Title: LOC106580937 Alpha-2-macroglobulin-like in Salmo salar

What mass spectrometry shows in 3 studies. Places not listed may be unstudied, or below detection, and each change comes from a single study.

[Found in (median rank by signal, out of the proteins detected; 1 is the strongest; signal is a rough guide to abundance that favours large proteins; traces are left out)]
- blood serum  no. 25 of 440 (1 study)
- blood plasma  no. 46 of 370 (1 study)
- pituitary gland  no. 2100 of 9400 (1 study)
- telencephalon  no. 3200 of 9700 (1 study)
- medulla oblongata  no. 3600 of 9100 (1 study)
- optic tectum  no. 3700 of 9400 (1 study)
- cerebellum  no. 4100 of 9300 (1 study)